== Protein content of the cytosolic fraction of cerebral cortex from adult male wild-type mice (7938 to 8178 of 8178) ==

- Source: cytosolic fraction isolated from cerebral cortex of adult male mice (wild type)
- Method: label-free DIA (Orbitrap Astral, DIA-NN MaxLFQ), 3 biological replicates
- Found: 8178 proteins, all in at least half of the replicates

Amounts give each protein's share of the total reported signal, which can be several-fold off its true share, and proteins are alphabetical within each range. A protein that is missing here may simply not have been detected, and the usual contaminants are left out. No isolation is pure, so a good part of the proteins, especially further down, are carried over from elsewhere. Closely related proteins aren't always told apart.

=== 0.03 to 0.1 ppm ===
- Beta-alanine-activating enzyme (Aasdh) [Q80WC9]
- Lysosomal cobalamin transporter ABCD4 (Abcd4) [O89016]; usual location: endoplasmic reticulum and lysosome
- Akirin-2 (Akirin2) [B1AXD8]; usual location: nucleus and cytoplasm
- Aldehyde oxidase 3 (Aox3) [G3X982]; usual location: cytoplasm
- Aprataxin (Aptx) [Q7TQC5]; usual location: nucleus and nucleoplasm
- Androgen receptor (Ar) [P19091]; usual location: nucleus and cytoplasm
- Rho GTPase-activating protein 22 (Arhgap22) [Q8BL80]; usual location: cytoplasm and nucleus
- ADP-ribosylation factor-like protein 4C (Arl4c) [P61208]; usual location: cell projection and filopodium
- cAMP-regulated phosphoprotein 19 (Arpp19) [P56212]; usual location: cytoplasm
- Histone chaperone ASF1A (Asf1a) [Q9CQE6]; usual location: nucleus and chromosome
- Activating transcription factor 7-interacting protein 1 (Atf7ip) [Q7TT18]; usual location: nucleus
- Cell death regulator Aven (Aven) [Q9D9K3]; usual location: endomembrane system
- Beta-1,3-galactosyltransferase 1 (B3galt1) [O54904]; usual location: Golgi
- Ubiquitin carboxyl-terminal hydrolase BAP1 (Bap1) [Q99PU7]; usual location: cytoplasm and nucleus
- Basic immunoglobulin-like variable motif-containing protein (Bivm) [Q8CBX9]; usual location: cytoplasm and nucleus
- Ribosome biogenesis protein BRX1 homolog (Brix1) [Q9DCA5]; usual location: nucleus and nucleolus
- Cabin1
- Splicing factor Cactin (Cactin) [Q9CS00]; usual location: nucleus and cytoplasm
- Cytosolic arginine sensor for mTORC1 subunit 1 (Castor1) [Q9CWQ8]; usual location: cytoplasm and cytosol
- Coiled-coil domain-containing protein 28B (Ccdc28b) [Q8CEG5]; usual location: cytoplasm and cytoskeleton
- CD99 antigen-like protein 2 (Cd99l2) [Q8BIF0]; usual location: cell membrane and cell junction
- Cyclin-dependent kinase 12 (Cdk12) [Q14AX6]; usual location: nucleus
- Cyclin-dependent kinase 4 inhibitor D (Cdkn2d) [Q60773]; usual location: nucleus and cytoplasm
- Centrosomal protein of 104 kDa (Cep104) [Q80V31]; usual location: cell projection and cilium
- Centrosomal protein 43 (Cep43) [Q66JX5]; usual location: cytoplasm and cytoskeleton
- CBY1-interacting BAR domain-containing protein 1 (Cibar1) [Q8BP22]; usual location: cytoplasm and cytoskeleton
- Corticotropin-releasing factor receptor 1 (Crhr1) [P35347]; usual location: cell membrane and endosome
- ATP-dependent RNA helicase DDX55 (Ddx55) [Q6ZPL9]; usual location: nucleus and nucleoplasm
- Probable ATP-dependent RNA helicase DDX56 (Ddx56) [Q9D0R4]; usual location: nucleus and nucleolus
- Probable ATP-dependent RNA helicase DDX59 (Ddx59) [Q9DBN9]; usual location: cytoplasm and nucleus
- Deoxyribose-phosphate aldolase (Dera) [Q91YP3]; usual location: cytoplasm and cytoplasmic granule
- Decreased expression in renal and prostate cancer protein (Derpc) [P0CG14]; usual location: nucleus
- Probable ATP-dependent RNA helicase DHX40 (Dhx40) [Q6PE54]
- Peroxisomal bifunctional enzyme (Ehhadh) [Q9DBM2]; usual location: peroxisome
- Glutamyl aminopeptidase (Enpep) [P16406]; usual location: cell membrane
- Exophilin-5 (Exph5) [Q0VAV2]
- Exostosin-like 1 (Extl1) [Q9JKV7]; usual location: endoplasmic reticulum
- Fanconi anemia core complex-associated protein 100 (Faap100) [A2ACJ2]; usual location: nucleus
- Myelin-associated neurite-outgrowth inhibitor (Fam168b) [Q80XQ8]; usual location: cytoplasm and perinuclear region
- Protein FAM76A (Fam76a) [Q922G2]
- F-box/LRR-repeat protein 8 (Fbxl8) [Q8CIG9]
- Ribitol 5-phosphate transferase FKRP (Fkrp) [Q8CG64]; usual location: Golgi and secreted
- Forkhead box protein J2 (Foxj2) [Q9ES18]; usual location: nucleus
- Proto-oncogene FRAT1 (Frat1) [P70339]; usual location: cytoplasm
- Polypeptide N-acetylgalactosaminyltransferase 18 (Galnt18) [Q8K1B9]; usual location: Golgi
- Transcriptional repressor p66 alpha (Gatad2a) [Q8CHY6]; usual location: nucleus and chromosome
- Gametogenetin-binding protein 2 (Ggnbp2) [Q5SV77]; usual location: cytoplasmic vesicle
- RAB6-interacting golgin (Gorab) [Q8BRM2]; usual location: cytoplasm and Golgi
- Glycerol-3-phosphate acyltransferase 3 (Gpat3) [Q8C0N2]; usual location: endoplasmic reticulum
- GPN-loop GTPase 2 (Gpn2) [Q8VEJ1]
- GPN-loop GTPase 3 (Gpn3) [Q9D3W4]
- Host cell factor 2 (Hcfc2) [Q9D968]; usual location: cytoplasm and nucleus
- DNA helicase B (Helb) [Q6NVF4]; usual location: nucleus and cytoplasm
- Inhibitory synaptic factor 1 (Insyn1) [Q8CD60]; usual location: postsynaptic density
- Integrator complex subunit 8 (Ints8) [Q80V86]; usual location: nucleus and chromosome
- Iodotyrosine deiodinase 1 (Iyd) [Q9DCX8]; usual location: cell membrane and cytoplasmic vesicle membrane
- KN motif and ankyrin repeat domain-containing protein 3 (Kank3) [Q9Z1P7]
- Kctd14
- Krueppel-like factor 13 (Klf13) [Q9JJZ6]; usual location: nucleus
- Krueppel-like factor 16 (Klf16) [P58334]; usual location: nucleus
- LIM domain-binding protein 3 (Ldb3) [Q9JKS4]; usual location: cytoplasm and perinuclear region
- DNA ligase 4 (Lig4) [Q8BTF7]; usual location: nucleus
- Meiosis regulator and mRNA stability factor 1 (Marf1) [Q8BJ34]; usual location: peroxisome
- DNA replication licensing factor MCM4 (Mcm4) [P49717]; usual location: nucleus and chromosome
- Mediator of RNA polymerase II transcription subunit 1 (Med1) [Q925J9]; usual location: nucleus
- Mediator of RNA polymerase II transcription subunit 14 (Med14) [A2ABV5]; usual location: nucleus
- Mediator of RNA polymerase II transcription subunit 15 (Med15) [Q924H2]; usual location: cytoplasm and nucleus
- Mediator of RNA polymerase II transcription subunit 27 (Med27) [Q9DB40]; usual location: nucleus
- Microfibrillar-associated protein 1A (Mfap1a/Mfap1b) [C0HKD8]; usual location: nucleus
- Sodium-dependent lysophosphatidylcholine symporter 1 (Mfsd2a) [Q9DA75]; usual location: cell membrane and endoplasmic reticulum
- Major facilitator superfamily domain-containing protein 8 (Mfsd8) [Q8BH31]; usual location: endosome membrane and lysosome
- Alpha-1,6-mannosylglycoprotein 6-beta-N-acetylglucosaminyltransferase B (Mgat5b) [Q765H6]; usual location: Golgi
- Mesoderm induction early response protein 1 (Mier1) [Q5UAK0]; usual location: nucleus
- MIT domain-containing protein 1 (Mitd1) [Q8VDV8]; usual location: late endosome membrane and midbody
- ATPase MORC2A (Morc2a) [Q69ZX6]; usual location: nucleus and cytoplasm
- Male-specific lethal 1 homolog (Msl1) [Q6PDM1]; usual location: nucleus and nucleoplasm
- Methionine synthase reductase (Mtrr) [Q8C1A3]; usual location: cytoplasm
- Next to BRCA1 gene 1 protein (Nbr1) [P97432]; usual location: cytoplasm and cytoplasmic vesicle
- Neutrophil cytosol factor 2 (Ncf2) [O70145]; usual location: cytoplasm
- Tumor necrosis factor receptor superfamily member 16 (Ngfr) [Q9Z0W1]; usual location: cell membrane and cytoplasm
- MKI67 FHA domain-interacting nucleolar phosphoprotein (Nifk) [Q91VE6]; usual location: nucleus and nucleolus
- Nuclear valosin-containing protein-like (Nvl) [Q9DBY8]; usual location: nucleus and nucleolus
- Oligodendrocyte transcription factor 1 (Olig1) [Q9JKN5]; usual location: nucleus
- Palladin (Palld) [Q9ET54]; usual location: cytoplasm and cytoskeleton
- PRKC apoptosis WT1 regulator protein (Pawr) [Q925B0]; usual location: cytoplasm and nucleus
- Pcdhb9
- Pcdhga5
- Phf3
- GPI ethanolamine phosphate transferase 1 (Pign) [Q9R1S3]; usual location: endoplasmic reticulum
- Pleckstrin homology domain-containing family A member 8 (Plekha8) [Q80W71]; usual location: Golgi and membrane
- Serine/threonine-protein kinase PLK2 (Plk2) [P53351]; usual location: cytoplasm and cytoskeleton
- Protection of telomeres protein 1 (Pot1) [Q91WC1]; usual location: nucleus and chromosome
- RelA-associated inhibitor (Ppp1r13l) [Q5I1X5]; usual location: cytoplasm and nucleus
- Ppp2r3a
- Transmembrane gamma-carboxyglutamic acid protein 3 (Prrg3) [Q6PAQ9]; usual location: membrane
- Prostaglandin G/H synthase 2 (Ptgs2) [Q05769]; usual location: microsome membrane and endoplasmic reticulum
- Nicotinate-nucleotide pyrophosphorylase [carboxylating] (Qprt) [Q91X91]
- GEL complex subunit OPTI (Rab5if) [Q9CQT9]; usual location: endoplasmic reticulum and mitochondrion
- Helicase ARIP4 (Rad54l2) [Q99NG0]; usual location: nucleus
- Cell cycle checkpoint control protein RAD9A (Rad9a) [Q9Z0F6]; usual location: nucleus
- Ras-like protein family member 11B (Rasl11b) [Q922H7]
- Splicing regulator RBM11 (Rbm11) [Q80YT9]; usual location: nucleus and nucleoplasm
- Receptor expression-enhancing protein 3 (Reep3) [Q99KK1]; usual location: endoplasmic reticulum
- Replication factor C subunit 1 (Rfc1) [P35601]; usual location: nucleus
- Replication factor C subunit 3 (Rfc3) [Q8R323]; usual location: nucleus
- E3 ubiquitin-protein ligase RNF149 (Rnf149) [Q3U2C5]; usual location: membrane
- Rnf39
- E3 ubiquitin-protein ligase RNF5 (Rnf5) [O35445]; usual location: cell membrane and mitochondrion
- Retinitis pigmentosa 9 protein homolog (rp9) [P97762]; usual location: nucleus
- Putative RNA polymerase II subunit B1 CTD phosphatase Rpap2 (Rpap2) [Q8VC34]; usual location: cytoplasm and nucleus
- RWD domain-containing protein 3 (Rwdd3) [Q8VIL2]; usual location: nucleus and cytoplasm
- RING1 and YY1-binding protein (Rybp) [Q8CCI5]; usual location: nucleus and cytoplasm
- Sterile alpha motif domain-containing protein 10 (Samd10) [Q7TST3]
- Splicing factor, arginine/serine-rich 19 (Scaf1) [Q5U4C3]; usual location: nucleus
- Sentrin-specific protease 6 (Senp6) [Q6P7W0]; usual location: nucleus
- SH3 domain-binding protein 5 (Sh3bp5) [Q9Z131]; usual location: cytoplasmic vesicle membrane and mitochondrion
- Organic anion transporter 3 (Slc22a8) [O88909]; usual location: basolateral cell membrane
- Pre-mRNA-splicing factor SLU7 (Slu7) [Q8BHJ9]; usual location: nucleus and cytoplasm
- SWI/SNF-related matrix-associated actin-dependent regulator of chromatin subfamily A member 1 (Smarca1) [Q6PGB8]; usual location: nucleus
- CMP-N-acetylneuraminate-beta-galactosamide-alpha-2,3-sialyltransferase 2 (St3gal2) [Q11204]; usual location: Golgi and secreted
- CMP-N-acetylneuraminate-beta-1,4-galactoside alpha-2,3-sialyltransferase (St3gal3) [P97325]; usual location: membrane and Golgi
- StAR-related lipid transfer protein 13 (Stard13) [Q923Q2]; usual location: cytoplasm and membrane
- Stomatin-like protein 1 (Stoml1) [Q8CI66]; usual location: membrane and cytoplasmic vesicle
- RISC-loading complex subunit TARBP2 (Tarbp2) [P97473]; usual location: cytoplasm and perinuclear region
- Thyroid hormone-inducible hepatic protein (Thrsp) [Q62264]; usual location: nucleus and cytoplasm
- Metalloproteinase inhibitor 3 (Timp3) [P39876]; usual location: secreted and extracellular space
- Transmembrane protein 151B (Tmem151b) [Q68FE7]; usual location: membrane
- Transmembrane 217, retrotransposed (Tmem271rt)
- Transmembrane protein 51 (Tmem51) [Q99LG1]; usual location: membrane
- Transmembrane protein 59 (Tmem59) [Q9QY73]; usual location: late endosome membrane and lysosome
- Trinucleotide repeat-containing gene 6A protein (Tnrc6a) [Q3UHK8]; usual location: cytoplasm and p-body
- Tensin-2 (Tns2) [Q8CGB6]; usual location: cell junction and focal adhesion
- Taperin (Tprn) [A2AI08]; usual location: cell projection and stereocilium
- Thyrotropin-releasing hormone receptor (Trhr) [P21761]; usual location: cell membrane
- Tripartite motif-containing protein 26 (Trim26) [Q99PN3]; usual location: cytoplasm and nucleus
- Ubiquitin-conjugating enzyme E2 E1 (Ube2e1) [P52482]; usual location: nucleus
- Ubiquitin carboxyl-terminal hydrolase 16 (Usp16) [Q99LG0]; usual location: nucleus and cytoplasm
- Protein UXT (Uxt) [Q9WTZ0]; usual location: cytoplasm and nucleus
- Guanine nucleotide exchange factor VAV2 (Vav2) [Q60992]
- Serine/threonine-protein kinase VRK3 (Vrk3) [Q8K3G5]; usual location: nucleus and cytoplasm
- Zinc finger and BTB domain-containing protein 7A (Zbtb7a) [O88939]; usual location: nucleus
- Zinc finger CCCH-type antiviral protein 1 (Zc3hav1) [Q3UPF5]; usual location: cytoplasm and nucleus
- Zinc finger CCHC domain-containing protein 14 (Zcchc14) [Q8VIG0]
- Zfp180
- Zfp346
- Zinc finger protein ZFPM1 (Zfpm1) [O35615]; usual location: nucleus
- Zinc fingers and homeoboxes protein 3 (Zhx3) [Q8C0Q2]; usual location: nucleus

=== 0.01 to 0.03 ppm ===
- Protein AATF (Aatf) [Q9JKX4]; usual location: nucleus and nucleolus
- Ankyrin repeat domain-containing protein 13B (Ankrd13b) [Q5F259]; usual location: cell membrane and late endosome
- Anoctamin-4 (Ano4) [Q8C5H1]; usual location: cell membrane
- Bptf
- Carnosine synthase 1 (Carns1) [Q6ZPS2]
- Cilia- and flagella-associated protein 74 (Cfap74) [Q3UY96]; usual location: cytoplasm and cytoskeleton
- Chromodomain-helicase-DNA-binding protein 6 (Chd6) [A3KFM7]; usual location: nucleus and nucleoplasm
- Muscarinic acetylcholine receptor M2 (Chrm2) [Q9ERZ4]; usual location: cell membrane and postsynaptic cell membrane
- Ciz1
- Collagen alpha-1(XVIII) chain (Col18a1) [P39061]; usual location: secreted and extracellular space
- Dysbindin domain-containing protein 1 (Dbndd1) [Q9CZ00]
- Discoidin, CUB and LCCL domain-containing protein 2 (Dcbld2) [Q91ZV3]; usual location: membrane
- D-aspartate oxidase (Ddo) [Q922Z0]; usual location: peroxisome and cytoplasm
- ATP-dependent RNA helicase DDX4 (Ddx4) [Q61496]; usual location: cytoplasm and perinuclear region
- Dedicator of cytokinesis protein 6 (Dock6) [Q8VDR9]; usual location: cytoplasm and perinuclear region
- Transcription factor E2F4 (E2f4) [Q8R0K9]; usual location: nucleus
- E2F-associated phosphoprotein (Eapp) [Q5BU09]; usual location: cytoplasm and nucleus
- Early growth response protein 1 (Egr1) [P08046]; usual location: nucleus and cytoplasm
- BRCA2-interacting transcriptional repressor EMSY (Emsy) [Q8BMB0]; usual location: nucleus
- Protein FAM3A (Fam3a) [Q9D8T0]; usual location: secreted
- Fibulin-5 (Fbln5) [Q9WVH9]; usual location: secreted and extracellular space
- Forkhead box protein P1 (Foxp1) [P58462]; usual location: nucleus
- Retrovirus-related Env polyprotein from Fv-4 locus (Fv4) [P11370]
- PDZ domain-containing protein GIPC3 (Gipc3) [Q8R5M0]
- Nucleolar GTP-binding protein 2 (Gnl2) [Q99LH1]; usual location: nucleus and nucleolus
- G protein-coupled receptor associated sorting protein 3 (Gprasp3) [Q6PB60]; usual location: cytoplasm and nucleus
- BLOC-2 complex member HPS6 (Hps6) [Q8BLY7]; usual location: microsome membrane and cytoplasm
- Igkv4-55
- Histone-lysine N-methyltransferase 2D (Kmt2d) [Q6PDK2]; usual location: nucleus
- Mediator of RNA polymerase II transcription subunit 17 (Med17) [Q8VCD5]; usual location: nucleus
- Max-like protein X (Mlx) [O08609]; usual location: cytoplasm and nucleus
- Metallothionein-1 (Mt1) [P02802]
- Major urinary protein 20 (Mup20) [Q5FW60]; usual location: secreted
- Unconventional myosin-X (Myo10) [F8VQB6]; usual location: cytoplasm and cytosol
- Unconventional myosin-Ig (Myo1g) [Q5SUA5]; usual location: cell membrane and cell projection
- Unconventional myosin-IXb (Myo9b) [Q9QY06]; usual location: cytoplasm and cell cortex
- Nuclear distribution protein nudE homolog 1 (Nde1) [Q9CZA6]; usual location: cytoplasm and cytoskeleton
- N-myc-interactor (Nmi) [O35309]; usual location: cytoplasm and nucleus
- Nucleolar protein 9 (Nop9) [Q8BMC4]
- Netrin-3 (Ntn3) [Q9R1A3]; usual location: secreted and extracellular space
- OTU domain-containing protein 1 (Otud1) [Q9CUB6]
- Pericentrin (Pcnt) [P48725]; usual location: cytoplasm and cytoskeleton
- cGMP-inhibited 3',5'-cyclic phosphodiesterase 3A (Pde3a) [Q9Z0X4]; usual location: membrane and cytoplasm
- Pik3c2b
- Cytosolic phospholipase A2 (Pla2g4a) [P47713]; usual location: cytoplasm and Golgi
- Pleckstrin homology domain-containing family H member 1 (Plekhh1) [Q80TI1]
- Paraneoplastic antigen-like protein 8A (Pnma8a) [Q80VM8]
- tRNA pseudouridine(38/39) synthase (Pus3) [Q9JI38]; usual location: nucleus
- Coiled-coil domain-containing protein R3HCC1L (R3hcc1l) [Q8BJM3]
- RNA-binding protein 45 (Rbm45) [Q8BHN5]; usual location: cytoplasm and nucleus
- Ral guanine nucleotide dissociation stimulator-like 3 (Rgl3) [Q3UYI5]
- SAYSvFN domain-containing protein 1 (Saysd1) [Q8K190]; usual location: endoplasmic reticulum and cytoplasmic vesicle membrane
- SH3 domain-containing protein 19 (Sh3d19) [Q91X43]; usual location: cytoplasm
- Protein SHQ1 homolog (Shq1) [Q7TMX5]; usual location: cytoplasm and cytosol
- Monocarboxylate transporter 11 (Slc16a11) [Q5NC32]; usual location: endoplasmic reticulum and cell membrane
- Vesicular glutamate transporter 3 (Slc17a8) [Q8BFU8]; usual location: cytoplasmic vesicle and secretory vesicle
- Sodium/hydrogen exchanger 9 (Slc9a9) [Q8BZ00]; usual location: late endosome membrane and cell membrane
- Spermine oxidase (Smox) [Q99K82]; usual location: cytoplasm and nucleus
- Transport and Golgi organization protein 6 homolog (Tango6) [Q8C3S2]; usual location: membrane
- Transducin beta-like protein 3 (Tbl3) [Q8C4J7]; usual location: nucleus and nucleolus
- THO complex subunit 5 homolog (Thoc5) [Q8BKT7]; usual location: nucleus and cytoplasm
- Translation machinery-associated protein 16 (Tma16) [Q9CR02]; usual location: nucleus
- Transmembrane protein 176B (Tmem176b) [Q9R1Q6]; usual location: nucleus
- Tmem44
- Thymocyte selection-associated high mobility group box protein TOX (Tox) [Q66JW3]; usual location: nucleus
- Tubulin polyglutamylase TTLL11 (Ttll11) [A4Q9F4]; usual location: cytoplasm and cytoskeleton
- Alpha-tocopherol transfer protein (Ttpa) [Q8BWP5]; usual location: cytoplasm
- Ubiquitin-conjugating enzyme E2 J2 (Ube2j2) [Q6P073]; usual location: endoplasmic reticulum
- pre-mRNA 3' end processing protein WDR33 (Wdr33) [Q8K4P0]; usual location: nucleus
- WAS/WASL-interacting protein family member 1 (Wipf1) [Q8K1I7]; usual location: cytoplasmic vesicle and cytoplasm
- Splicing factor YJU2 (Yju2) [Q9D6J3]; usual location: nucleus
- Zinc finger protein 512B (Zfp512b)
- Zinc finger matrin-type protein 3 (Zmat3) [O54836]; usual location: nucleus and nucleolus
- Zinc finger protein 316 (Znf316) [Q6PGE4]; usual location: nucleus
- Zinc finger protein 346 (Znf346) [Q9R0B7]; usual location: nucleus and nucleolus
- Zinc finger protein 385B (Znf385b) [Q8BXJ8]; usual location: nucleus
- Zinc finger protein 704 (Znf704) [Q9ERQ3]; usual location: nucleus

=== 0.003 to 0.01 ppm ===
- Peroxisomal acyl-coenzyme A oxidase 2 (Acox2) [Q9QXD1]; usual location: peroxisome
- Rho GTPase-activating protein 42 (Arhgap42) [B2RQE8]
- Protein FAM219B (Fam219b) [Q14DQ1]
- F-box only protein 46 (Fbxo46) [Q8BG80]
- IQCJ-SCHIP1 readthrough transcript protein (Iqcj-Schip1/Schip1) [A0A088MLT8]; usual location: cell projection and axon
- Mediator of RNA polymerase II transcription subunit 11 (Med11) [Q9D8C6]; usual location: nucleus
- Nav2
- Protein mono-ADP-ribosyltransferase PARP3 (Parp3) [Q3ULW8]; usual location: nucleus and chromosome
- PAX-interacting protein 1 (Paxip1) [Q6NZQ4]; usual location: nucleus and chromosome
- Serine/threonine-protein kinase D3 (Prkd3) [Q8K1Y2]; usual location: cytoplasm and membrane
- Multidrug and toxin extrusion protein 1 (Slc47a1) [Q8K0H1]; usual location: cell membrane and apical cell membrane
- Transcription factor Sp2 (Sp2) [Q9D2H6]; usual location: nucleus
- Tetraspanin-31 (Tspan31) [Q9CQ88]; usual location: membrane
- Zfp612
- Zinc finger protein 668 (Znf668) [Q8K2R5]; usual location: nucleus

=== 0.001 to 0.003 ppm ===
- Mediator of RNA polymerase II transcription subunit 22 (Med22) [Q62276]; usual location: nucleus
- Peroxisomal sarcosine oxidase (Pipox) [Q9D826]; usual location: peroxisome